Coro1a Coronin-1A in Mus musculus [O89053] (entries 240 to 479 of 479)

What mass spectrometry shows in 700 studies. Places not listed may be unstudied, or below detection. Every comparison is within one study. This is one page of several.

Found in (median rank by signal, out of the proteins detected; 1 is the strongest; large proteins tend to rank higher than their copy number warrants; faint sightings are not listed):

- anterior presomitic mesoderm — no. 3900 of 7500 (1 study)
- somites — no. 4000 of 7500 (1 study)
- gastruloids — no. 3600 of 5500 (1 study)
- colon epithelium (Mus musculus with Citrobacter rodentium) — no. 3900 of 6300 (1 study)
- embryonic stem cells — no. 3600 of 5500 (2 studies, 3300 to 4000)
- round spermatids — no. 3600 of 5200 (1 study)
- fibroblasts — no. 5100 of 7900 (1 study)

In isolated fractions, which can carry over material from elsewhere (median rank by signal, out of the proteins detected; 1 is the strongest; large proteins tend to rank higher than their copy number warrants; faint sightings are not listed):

- T-cell blasts, T-cell immunological synaptosomes — no. 6 of 3300 (1 study)
- bone marrow neutrophils, neutrophil extracellular traps — no. 15 of 4600 (1 study)
- bone marrow neutrophils, neutrophil extracellular traps (Mus musculus with SFTS virus) — no. 18 of 4200 (1 study)
- splenic dendritic cells, plasma membrane — no. 15 of 1400 (1 study)
- T-cell blasts, exosomes — no. 26 of 3100 (1 study)
- cerebral cortex, synaptic fraction — no. 19 of 1700 (1 study)
- bone marrow, cytoplasm — no. 49 of 7300 (1 study)
- induced regulatory T cells, cell surface — no. 37 of 2400 (1 study)
- T cells, extracellular vesicles — no. 22 of 620 (1 study)
- cytotoxic T cells, culture medium — no. 34 of 1000 (1 study)
- cytotoxic T cells, extracellular vesicles — no. 39 of 1100 (2 studies, 32 to 46)
- bone marrow, membranes — no. 140 of 8500 (1 study)
- RAW264.7 cells, phagosomes — no. 85 of 2800 (1 study)
- cortical neuron neurites, neurites — no. 130 of 4500 (1 study)
- bone marrow-derived macrophages, extracellular vesicles — no. 65 of 830 (1 study)
- RAW264.7 cells, culture medium — no. 60 of 680 (1 study)
- bone marrow-derived macrophages, culture medium — no. 81 of 1200 (1 study)
- Melan-A cells, extracellular vesicles — no. 68 of 830 (1 study)
- bone marrow c-Kit+ cells, culture medium — no. 79 of 1000 (1 study)
- hippocampus, cytosol — no. 220 of 7800 (1 study)
- cerebral cortex, cytosol — no. 230 of 8200 (1 study)
- lung, nuclear extract — no. 230 of 7400 (1 study)
- RAW264.7 cells, extracellular vesicles — no. 85 of 930 (1 study)
- cortical neuron soma, soma — no. 230 of 5800 (1 study)
- gonadal white adipocytes, culture medium — no. 260 of 6900 (1 study)
- cerebral cortex, synaptosomes — no. 270 of 6400 (2 studies, 230 to 310)
- brain, amyloid plaques — no. 86 of 610 (1 study)
- mast cells, secretome — no. 65 of 340 (1 study)
- mast cell intracellular traps, secretome — no. 79 of 440 (1 study)
- brain microvessels, microvascular fragments — no. 360 of 9100 (1 study)
- MH-S cells, extracellular vesicles — no. 250 of 4300 (1 study)
- hippocampus, soluble fraction — no. 150 of 1500 (1 study)
- J774 macrophages, light membranes — no. 220 of 3100 (1 study)
- brain, synaptoneurosomes — no. 270 of 4300 (1 study)
- spleen, integral membranes — no. 200 of 2200 (1 study)
- RAW264.7 cells, exosomes — no. 120 of 790 (1 study)
- hippocampus, autophagic vesicles — no. 200 of 1800 (1 study)
- striatum, synaptosomes — no. 420 of 7800 (1 study)
- RAW264.7 osteoclast-like cells, extracellular vesicles — no. 120 of 610 (1 study)
- hippocampus, synaptosomes — no. 350 of 4800 (5 studies, 180 to 860)
- striatum synaptosomes, synaptosomes — no. 260 of 2500 (1 study)
- hippocampus, FACS-sorted mossy fiber synaptosomes — no. 300 of 2400 (1 study)
- bone marrow-derived dendritic cells, phagosomes — no. 300 of 2300 (1 study)
- 67NR cells, extracellular vesicles — no. 150 of 510 (1 study)
- cerebral cortex, synaptoneurosomes — no. 500 of 5500 (2 studies, 360 to 630)
- hippocampus, P2 membrane fraction — no. 360 of 2900 (1 study)
- brain, extracellular vesicles — no. 320 of 2100 (3 studies, 64 to 990)
- synaptosomes — no. 350 of 2300 (2 studies, 320 to 370)
- lung, extracellular vesicles — no. 470 of 3600 (1 study)
- cortical neurons, membranes — no. 360 of 2100 (1 study)
- striatum, crude synaptosomes — no. 230 of 830 (1 study)
- lung, soluble fraction — no. 360 of 1900 (1 study)
- brain, mitochondria — no. 430 of 2700 (2 studies, 260 to 610)
- splenic dendritic cells, intracellular compartment — no. 320 of 1500 (1 study)
- heart, mitochondria — no. 380 of 2000 (1 study)
- brain, synaptosomes — no. 360 of 1800 (1 study)
- lung, insoluble fraction — no. 400 of 2000 (1 study)
- brain, synaptic vesicles — no. 520 of 3100 (1 study)
- striatum, synaptic mitochondria — no. 300 of 1000 (1 study)
- inferior colliculus, synaptosome-enriched P2 fraction — no. 660 of 4700 (1 study)
- frontal cortex, synaptosomes — no. 590 of 3100 (1 study)
- cultured cancer cell lines, extracellular vesicles — no. 400 of 1400 (1 study)
- blood plasma, extracellular vesicles — no. 440 of 1700 (2 studies, 390 to 480)
- prefrontal cortex, synaptic membranes — no. 620 of 3100 (1 study)
- striatum, synaptic membranes — no. 590 of 2700 (2 studies, 490 to 690)
- hippocampus, synaptic membranes — no. 650 of 2900 (1 study)
- brain, membranes — no. 740 of 3700 (4 studies, 140 to 920)
- forebrain, integral membranes — no. 560 of 1900 (1 study)
- brain endothelial cells, extracellular vesicles — no. 900 of 4900 (1 study)
- cerebellum, synaptic membranes — no. 710 of 3000 (1 study)
- lung, integral membranes — no. 610 of 2200 (1 study)
- heart left ventricle, soluble fraction — no. 1300 of 5500 (1 study)
- kidney, nuclear extract — no. 2100 of 7200 (1 study)

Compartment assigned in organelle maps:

- actin-binding proteins — cortical neurons
- cytoplasm — liver

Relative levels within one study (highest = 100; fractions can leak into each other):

- right atrium 100, right ventricle 56, left atrium 48, left ventricle 40
- podocytes 100, mesangial cells 80, glomerular endothelial cells 12
- spleen 100, telencephalon 33, cerebellum 26, skeletal muscle 25, down to heart 16
- brain 100, kidney 17, liver 13
- spleen 100, thymus 78, lung 10, kidney 1
- microglia 100, cultured microglia 80, BV-2 cells 27
- cerebral cortex 100, hippocampus 85, cerebellum 39
- brain 100, kidney 24, liver 23
- bone marrow 100, brain 61, spleen 60, lung 38, down to liver 3
- hippocampus 100, frontal cortex 96, septum 72, striatum 67, down to cerebellum 30
- fractions of 4T1 cells: small extracellular vesicles 100, large extracellular vesicles 6, 2800 g pellet 4

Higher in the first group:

- aorta arch of adult male Ldlr-/- mice; high-fat diet vs normal chow diet: 6.7× (n=5)
- aorta segments of adult male Apoe-/- mice; angiotensin II infusion vs saline: 1.9× (n=48)
- aorta segments of adult male Ldlr-/- mice; angiotensin II infusion vs saline: 3.2× (n=48)
- aorta of Ldlr-deficient mice; high-fat diet vs regular chow diet, 3 months: 3.4× (n=4)
- aorta of Ldlr-deficient mice; high-fat diet vs regular chow diet, 6 months: 7.6× (n=4)
- primary B cells from mouse lymph nodes, activated in culture; rapamycin vs no rapamycin, both with anti-IgM + anti-CD40 + IL-4: 1.8× (n=3)
- blood plasma of C57BL/6 (Black) mice; 12 days after Trypanosoma brucei brucei infection vs before infection, in control Black mice: 2.4× (n=3)
- blood plasma of haptoglobin-knockout mice; 12 days after Trypanosoma brucei brucei infection vs before infection, in haptoglobin-knockout mice: 2× (n=3)
- serum of adult male DBA/2 mice; malaria-associated ARDS at 7 days post-infection vs uninfected control: 6.7× (n=4)
- serum of adult male DBA/2 mice; malaria-associated ARDS at 9 days post-infection vs uninfected control: 3.1× (n=4)
- TCA/acetone-precipitated serum of adult male DBA/2 mice; malaria-associated ARDS at 9 days post-infection vs uninfected control: 2.8× (n=4)
- brain of C57BL/6J mice; 4 weeks vs 1 week of age: 1.9× (n=9)
- bronchoalveolar lavage fluid of mice after intratracheal instillation; carbon black (162 µg, day 1) vs vehicle control: quantified only in carbon black day 1 (n=3)
- bronchoalveolar lavage fluid of mice; LPS (48 h) vs unchallenged, wild type mice: 2.9×
- bronchoalveolar lavage fluid of mice; LPS (48 h) vs unchallenged, mannose receptor knockout mice: 4.2×
- interscapular brown adipose tissue of mice; high-fat diet vs normal chow diet: 2× (n=4)
- brown adipose tissue of mice; Emc3 knockout vs floxed control: 1.8× (n=3)
- decellularized extracellular matrix of colon from mice; DSS colitis day 10 vs healthy: 1.6× (n=5)
- decellularized extracellular matrix of colon from mice; DSS colitis day 80 vs healthy: 2.4× (n=5)
- EpCAM+ colonic epithelial cells sorted from distal colon of C57BL/6 mice; C. rodentium-attached vs non-attached cells, wild-type infection at 6 dpi: 1.7× (n=3)
- EpCAM+ colonic epithelial cells sorted from distal colon of C57BL/6 mice; C. rodentium-attached vs non-attached cells, CRM12 infection at 6 dpi: 1.5× (n=3)
- distal colon of mice; treated vs untreated: 2.2× (n=8)
- mouse embryonic stem cells (E14TG2a) differentiated towards epiblast-like cells; 72 h of epiblast-like cell induction vs untreated: quantified only in 72 h (n=4)
- mouse E14Tg2a embryonic stem cells; serum/LIF steady state vs 2iL ground state: quantified only in SL steady state (n=3)
- mouse E14Tg2a embryonic stem cells; 2iL to serum/LIF for 3 days vs 2iL: quantified only in SL day 3 (n=3)
- mouse E14Tg2a embryonic stem cells; 2iL to serum/LIF for 7 days vs 2iL: quantified only in SL day 7 (n=3)
- epididymal visceral white adipose tissue of mice; 8 weeks high-fat diet vs 8 weeks regular chow: 6.1× (n=5)
- epididymal visceral white adipose tissue of mice; 4 weeks high-fat diet then 4 weeks chow vs 8 weeks regular chow: 5.4× (n=5)
- forepaws of mice; RDEB vs wild type, 3-4 weeks old: 2.6× (n=3)
- heart tissue of mice; heterozygous Chchd10 mutant knock-in vs wild type: 1.9× (n=4)
- neutrophils differentiated from mouse Hoxb8 cells for 4 days vs mouse Hoxb8 cell-derived progenitors, before differentiation; day 4 neutrophils vs day 0 progenitors, control cells: 3.7× (n=3)
- kidney of adult mice; unilateral ureteral obstruction vs sham operation: 110× (n=5)
- kidney of mice with hepatocyte-specific Uox deletion and control mice; liver-specific Uox knockout vs control: 3.4× (n=6)
- left ventricle of adult mice; high-fat diet, L-NAME and chronic hypoxia vs standard chow diet: 1.9× (n=5)
- left ventricle of adult mice; chronic hypoxia added to high-fat diet and L-NAME vs high-fat diet and L-NAME alone: 1.9× (n=5)
- mitochondria isolated from liver of adult C3H/HeJ mice; DEN-induced tumor vs saline-treated liver: 2.3× (n=8)
- mitochondria isolated from liver of adult C3H/HeJ mice; DEN-induced tumor vs nontumor tissue of DEN-treated mice: 3.2× (n=9)
- liver of C57BL/6N-background mice; Apc/Smad4 intestinal cancer cachexia vs wild-type littermates, females: 1.5× (n=2)
- liver of C57BL/6N-background mice; Apc/Smad4 intestinal cancer cachexia vs wild-type littermates, males: 1.7× (n=2)
- liver of mice; CDAHFD vs regular chow: 2.5× (n=6)
- liver of male C57BL/6 mice; CCl4 vs olive oil control: 2.1× (n=3)
- livers of adult female mice after 24 h fasting; hepatocyte Tsc1 knockout with RagA GTP vs wild type: 1.8× (n=4)
- liver of mice; advanced NASH (fibrotic) vs normal: 3.1× (n=8)
- liver of Ldlr-deficient mice; high-fat diet vs regular chow diet, 3 months: 2.7× (n=6)
- liver of Ldlr-deficient mice; high-fat diet vs regular chow diet, 6 months: 3.8× (n=6)
- cytoplasmic fraction of livers from 3-month-old C57BL/6 mice; hepatocyte-specific Atg7 knockout vs control: 4.2×
- liver of adult male mice; fast food-mimicking diet vs low-fat diet, both at 22 °C for 16 weeks: 1.8× (n=6)
- liver of adult male mice; fast food-mimicking diet vs low-fat diet, both at 22 °C for 24 weeks: 1.9× (n=6)
- liver of mice; high-fat diet vs normal chow diet: 1.6× (n=8)
- lungs of adult mice with doxycycline-inducible Nedd4-2 deletion in lung epithelial cells and littermate controls; Nedd4-2 conditional knockout vs control, both on vehicle food: 1.6× (n=8)
- lung of adult male C57BL/6 mice; LPS vs saline control: 1.9× (n=3)
- lung of adult male C57BL/6 mice; LPS plus insulin vs saline control: 1.8× (n=3)
- lung tissue of mice; bleomycin vs saline, in Vcan heterozygous mice: 2.4× (n=3)
- cultured primary mouse mast cells; IgE and IL-33 vs untreated: 1.9× (n=4)
- cultured primary mouse mast cells; IgE, IL-4 and IL-33 vs untreated: 1.5× (n=4)
- mouse MBEC4 brain microvascular endothelial cells; GCN2iB vs DMSO, in normal arginine medium: 2.6× (n=3)
- purified monocytic myeloid-derived suppressor cells differentiated ex vivo from bone marrow of C57BL/6 mice vs ex vivo differentiated bone marrow-derived myeloid cells of C57BL/6 mice cultured in B16F0-MCSF conditioned medium; monocytic MDSC vs TAM: 3.2× (n=3)
- neocortex lysate of CD-1 mice; E15.5 vs E14: 2.2× (n=3)
- pancreas of mice; cerulein-induced acute pancreatitis vs sham: 5× (n=6)
- proximal colon of mice; treated vs untreated: 2.2× (n=8)
- neural retina of mice; AdipoR1 knockout vs wild type: 1.5× (n=6)
- right ventricle of mice; Pkp2 conditional knockout vs control: 2.5× (n=5)
- skin of mice; skin incision vs sham: 5.6× (n=3)
- back skin of adult mice; imiquimod with vehicle gel vs vehicle gel only: 3.3× (n=6)
- spleen of C57BL/6J mice; 4 weeks vs 1 week of age: 3.3× (n=10)
- superior mesenteric artery of 14-week-old mice; smooth muscle-specific LRP1 knockout vs wild type: quantified only in LRP1 knockout (n=4)
- tears of adult female mice; corneal abrasion (18 h) vs basal, in Pax6+/+ mice: quantified only in Female WT abraded (n=5)
- testis of 11-month-old male mice; human aromatase overexpression (AROM+) vs wild type: 7× (n=3)
- testes of adult mice; Mov10l1 conditional knockout vs littermate control: 1.8× (n=5)
- tibialis anterior muscle of adult C57BL/6 mice electroporated with plasmid; MuRF1 overexpression vs empty vector control: 2× (n=4)
- visceral white adipose tissue of adult male C57BL/6 mice; high-fat diet vs control diet: 1.9× (n=6)

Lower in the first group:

- primary B cells from mouse lymph nodes, activated in culture; LPS + IL-4 stimulation vs naive: 2.2× (n=3)
- primary B cells from mouse lymph nodes; activated vs naive: 1.9× (n=3)
- CD19+ B cells sorted from lymph nodes of adult C57BL/6 mice; LPS and IL-4 (24 h) vs naive: 1.7× (n=3)
- splenic CD23+ B cells from mice, purified and stimulated in vitro; TLR9 ligand added vs none, in wild-type B cells stimulated with anti-IgM and anti-CD40: 1.6× (n=4)
- splenic CD23+ B cells from mice, purified and stimulated in vitro; TLR9 ligand added vs none, in Rock1 knockout B cells stimulated with anti-IgM and anti-CD40: 1.4× (n=4)
- B cells purified from lymph nodes of adult C57BL/6 mice; anti-CD40 + IL-4 (40 h) vs naive: 2.2× (n=3)
- B cells purified from lymph nodes of adult C57BL/6 mice; anti-IgM (40 h) vs naive: 2.1× (n=3)
- B cells purified from lymph nodes of adult C57BL/6 mice; anti-IgM + anti-CD40 (40 h) vs naive: 3× (n=3)
- B cells purified from lymph nodes of adult C57BL/6 mice; anti-IgM + anti-CD40 + IL-4 (40 h) vs naive: 3.7× (n=3)
- B cells purified from lymph nodes of adult C57BL/6 mice; anti-IgM + IL-4 (40 h) vs naive: 3.4× (n=3)
- brain of mice; aged vs postnatal day 25: 1.7× (n=3)
- primary CD4+ T cells from mice transduced with an empty vector; CD3/CD28 activation for 24 h vs non-stimulated, empty vector: 1.7× (n=4)
- primary CD4+ T cells from mice transduced with an empty vector; CD3/CD28 activation for 48 h vs non-stimulated, empty vector: 2.1× (n=4)
- CD8+ T cells from wild-type mice; CD3/CD28 stimulation for 48 h vs not stimulated, Foxk1 knockout: 2.2× (n=4)
- cochleae of male BALB/c mice vs cochleae of adult male BALB/c mice; neonatal vs normal-hearing adult: 13× (n=3)
- 46C mouse embryonic stem cells; 2i + LIF medium vs serum + LIF medium: 4.7× (n=2)
- mouse embryonic stem cell-derived gastruloids; 72 h vs 0 h: 1.9× (n=3)
- mouse embryonic stem cell-derived gastruloids; 96 h vs 0 h: 3.1× (n=3)
- mouse embryonic stem cell-derived gastruloids; 120 h vs 0 h: quantified only in 0 h (n=3)
- inguinal white adipose tissue of adult male C57BL/6J mice; high-fat diet-induced obesity vs chow-fed control: 1.6× (n=5)
- liver of male C57BL/6 mice; NPLC0393 vs no NPLC0393, both with CCl4: 1.5× (n=3)
- liver of C57BL/6J mice; 4 weeks vs 1 week of age: 2.7× (n=10)
- mouse MBEC4 brain microvascular endothelial cells; low arginine vs normal arginine medium, both with DMSO: quantified only in DMSO control (n=3)
- mouse MBEC4 brain microvascular endothelial cells; low arginine vs normal arginine medium, both with GCN2iB: 2.3× (n=3)
- CD11b-positive microglia isolated from cerebrum of mice; APP NL-G-F knock-in vs wild type, 12 months old: 1.5× (n=3)
- naive CD4+ T cells purified from spleens of mice; 24 h activation with anti-CD3/CD28 vs resting, young mice: 2.1× (n=3)
- primary hepatocytes isolated from liver of adult male C57BL/6NTac mice and 2D-cultured vs liver of adult male C57BL/6NTac mice; 24 h 2D culture of primary hepatocytes vs whole liver: quantified only in Liver (n=8)
- phagosomes isolated from RAW264.7 mouse macrophages; IFN-γ activation vs resting: 1.9× (n=3)
- back skin of adult mice; zileuton vs vehicle gel, both with imiquimod: 1.7× (n=6)
- back skin of adult mice; cligosiban vs vehicle gel, both with imiquimod: 1.8× (n=6)
- back skin of adult mice; anti-IL-17RA antibody vs vehicle gel, both with imiquimod: 1.5× (n=6)
- flow-sorted splenic CD4+ T cells from Plasmodium chabaudi-infected mice at day 6 of infection; activated (CD11a-positive) vs control (CD11a-negative) CD4+ T cells, in P2rx7 knockout mice: 1.9× (n=3)
- synaptic membrane fraction from striatum of mice; glutamatergic neuron-specific Fbxo7 knockout vs wild type: 2.2× (n=3)
- subcutaneous white adipose tissue of male C57BL/6J mice; cold (5 °C) vs thermoneutral (30 °C), 3 weeks: 2.5× (n=5)

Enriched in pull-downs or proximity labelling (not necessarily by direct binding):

- streptavidin pull-downs of biotinylated proteins from cultured mouse embryonic cortical neurons; Myc-BirA*-TRIM67 deltaRING pull-down vs Myc-BirA* alone: 4× (n=2)
- anti-AP-2α pull-downs from embryonic mouse telencephalon (cortex) lysates vs anti-IgG pull-downs from embryonic mouse telencephalon (cortex) lysates; AP-2α pull-down vs control IgG: quantified only in AP-2α pull-down (n=5)
- streptavidin pull-downs from mouse MuTuDC dendritic cells expressing TurboID-IRAP; biotin added vs no biotin, after yeast cell uptake: 2.5× (n=4)

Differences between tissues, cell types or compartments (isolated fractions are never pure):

- Mus musculus; abscess interface vs cortex, 10 days post infection: 31× higher (n=2)
- Mus musculus brain; MDVs vs parental mitochondria, PINK1 wild-type: 2.5× higher (n=3)
- Mus musculus brain; pericentric heterochromatin vs whole nuclei, brain: quantified only in brain nuclei (n=3)
- Mus musculus; brain capillary fraction vs whole brain lysate: 6.4× lower (n=4)
- Mus musculus; isolated brain endothelial cells vs full brain tissue: 3.8× lower (n=4)
- Mus musculus; cerebellum vs frontal cortex: 3.1× lower (n=8)
- Mus musculus; GFP-positive interneurons vs GFP-negative cells, both from sham mice: 15× lower (n=6)
- Mus musculus; GFP-positive interneurons vs GFP-negative cells, both sham: 12× lower (n=6)
- Mus musculus; cTECs vs mTECs: 1.8× higher (n=3)
- Mus musculus; kidney vs brain: 5.9× lower (n=2)
- Mus musculus; kidney vs brain: 4.2× lower (n=2)
- Mus musculus nuclear extract; kidney vs liver, ZT7: 1.7× higher (n=3)
- Mus musculus nuclear extract; kidney vs liver, ZT10: 1.7× higher (n=3)
- Mus musculus; abscess vs cortex, 4 days post infection: 22× higher (n=3)
- Mus musculus; abscess vs cortex, 10 days post infection: 28× higher (n=2)
- Mus musculus; liver vs brain: 7.8× lower (n=2)
- Mus musculus; liver vs brain: 4.4× lower (n=2)
- Mus musculus; lung vs kidney: 26× higher (n=3)
- Mus musculus membranes; lung vs liver: 13× higher (n=3)
- Mus musculus nuclear extract; lung vs liver, ZT7: 23× higher (n=3)
- Mus musculus nuclear extract; lung vs liver, ZT10: 13× higher (n=3)
- Mus musculus; mesangial cells vs endothelial cells: 5.4× higher (n=5)
- Mus musculus; sorted mast cells vs total peritoneal exudate cells: 3.2× lower (n=6)
- Mus musculus; podocytes vs endothelial cells: 5.1× higher (n=5)
- Mus musculus; preCFU-E vs preMegE, both wild type: 3.7× lower (n=3)
- heart tissue of mice; right atrium vs right ventricle: 1.6× higher (n=3)
- Mus musculus; epithelial cell-enriched fraction vs whole jejunum tissue: 2.3× lower (n=9)
- Mus musculus T-cell blasts; TIS vs parental cell lysate: 6.3× higher (n=3)
- Mus musculus T-cell blasts; exosomes vs parental cell lysate: 3× higher (n=3)
- Mus musculus T-cell blasts; TIS vs parental cell lysate: 7.9× higher (n=3)
- Mus musculus T-cell blasts; exosomes vs parental cell lysate: 1.6× higher (n=3)
- soleus muscle of mice, dissected into parts; tendon vs central muscle: 5.3× higher (n=4)
- soleus muscle of mice, dissected into parts; tendon vs muscle-tendon junction: 7.2× higher (n=4)

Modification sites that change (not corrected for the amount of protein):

- S412 phosphorylation (O89053): hippocampus of 4-week-old mice; TrkC D240A;D242A knock-in vs wild type: 1.3× higher (n=4)
- S422 phosphorylation (O89053): mouse Ba/F3 pro-B cells expressing JAK2 V617F; Ybx1 shRNA knockdown vs non-targeting shRNA: 1.8× higher (n=4)
- S426 phosphorylation (O89053): mouse Ba/F3 cells expressing FLT3-ITD with the insertion in the juxtamembrane domain; quizartinib (24 h) vs untreated: 3.4× lower (n=4)
- T418 phosphorylation (O89053): mouse Ba/F3 pro-B cells expressing JAK2; JAK2 V617F vs wild-type JAK2, both untreated: 1.7× lower (n=4)
- T424 phosphorylation (O89053): mouse Ba/F3 pro-B cells expressing JAK2 V617F; Ybx1 shRNA knockdown vs non-targeting shRNA: 1.9× higher (n=4)
- T424 phosphorylation (O89053): hippocampus of adult male C57BL/6N mice; pilocarpine-induced status epilepticus vs mock treatment, both 4 h after, diazepam given to both: 1.4× higher (n=4)